## RAB5A (RAB5A, member RAS oncogene family) in Felis catus [A0ABI7X7R5]

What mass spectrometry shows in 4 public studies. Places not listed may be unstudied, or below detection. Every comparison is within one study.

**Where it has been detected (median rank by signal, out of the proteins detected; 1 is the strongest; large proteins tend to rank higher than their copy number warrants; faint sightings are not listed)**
brain — rank 580 of 1300 (1 study)
blood serum — rank 770 of 1600 (1 study)
renal medulla — rank 1000 of 2400 (1 study)
renal cortex — rank 1300 of 2600 (1 study)
oocytes — rank 1400 of 3200 (1 study)